## A2M (Alpha-2-macroglobulin), Sus scrofa

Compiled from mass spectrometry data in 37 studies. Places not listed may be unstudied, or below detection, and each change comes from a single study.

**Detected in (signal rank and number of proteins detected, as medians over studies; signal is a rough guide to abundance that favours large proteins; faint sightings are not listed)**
- blood plasma — no. 3 of 1000 (1 study)
- lung upper lobe — no. 12 of 2900 (1 study)
- lung lower lobe — no. 23 of 3200 (1 study)
- lung — no. 22 of 2800 (2 studies, 7 to 37)
- blood serum — no. 8 of 320 (1 study)
- cerebrospinal fluid — no. 18 of 740 (1 study)
- endometrium — no. 79 of 5100 (1 study)
- vocal fold — no. 45 of 1600 (1 study)
- breast — no. 56 of 2200 (1 study)
- ileal contents — no. 22 of 270 (1 study)
- right atrium — no. 97 of 5200 (1 study)
- small intestine submucosa — no. 55 of 1300 (1 study)
- stomach fundus — no. 75 of 2400 (1 study)
- lung — no. 120 of 4200 (2 studies, 45 to 190)
- left ventricle — no. 140 of 5000 (1 study)
- left atrium — no. 160 of 5200 (1 study)
- pituitary gland — no. 170 of 6400 (1 study)
- right ventricle — no. 160 of 5000 (1 study)
- heart — no. 130 of 1400 (1 study)
- fermented sausage (Sus scrofa with Lactococcus lactis) — no. 170 of 1900 (1 study)
- cecum — no. 290 of 3500 (1 study)
- duodenum — no. 340 of 3500 (1 study)
- artery — no. 280 of 2100 (1 study)
- heart left ventricle — no. 310 of 2400 (2 studies, 180 to 430)
- liver — no. 400 of 3700 (2 studies, 97 to 710)
- stomach pylorus — no. 360 of 3000 (1 study)
- distal colon — no. 390 of 3200 (1 study)
- skeletal muscle — no. 320 of 1900 (2 studies, 280 to 350)
- longissimus dorsi muscle — no. 640 of 5100 (1 study)
- airway leukocytes — no. 460 of 2400 (1 study)
- heart — no. 530 of 2400 (1 study)
- proximal colon — no. 650 of 3500 (1 study)
- pancreas — no. 950 of 6500 (2 studies, 740 to 1200)
- granulosa cells — no. 790 of 4300 (1 study)
- glomerulus — no. 470 of 1400 (1 study)
- jejunum — no. 940 of 3500 (1 study)
- ileum — no. 1000 of 3300 (1 study)
- kidney — no. 1400 of 3300 (1 study)
- caudate nucleus — no. 3100 of 5100 (1 study)

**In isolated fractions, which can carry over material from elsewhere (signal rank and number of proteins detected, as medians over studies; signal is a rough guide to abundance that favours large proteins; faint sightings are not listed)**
- blood serum, depleted of abundant proteins — no. 2 of 390 (1 study)
- liver, microsomes — no. 41 of 1600 (1 study)
- blood plasma, depleted of abundant proteins — no. 36 of 620 (2 studies, 8 to 65)
- breast, decellularized extracellular matrix — no. 58 of 1300 (1 study)
- artery, decellularized extracellular matrix — no. 210 of 2400 (1 study)
- kidney, cytosol — no. 250 of 1600 (1 study)
- gastric parietal cells, tubulovesicles — no. 320 of 2400 (1 study)
- seminal plasma, extracellular vesicles — no. 380 of 1800 (1 study)
- gastric parietal cells, stimulation-associated vesicles — no. 580 of 2400 (1 study)
- liver, microsomes — no. 520 of 1800 (1 study)

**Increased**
- backfat of Ningxiang barrow pigs | 360 days vs 60 days of age | 3.2x (n=3)
- longissimus dorsi muscle of large-body Lijiang pigs | 6 months vs 0 months old, large-body Lijiang pigs | 3.3x (n=3)
- longissimus dorsi muscle of small-body Lijiang pigs | 6 months vs 0 months old, small-body Lijiang pigs | 2.7x (n=3)

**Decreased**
- decellularized extracellular matrix from pig vocal fold vs native vocal fold tissue of pig | decellularized vs native tissue | 18x (n=6)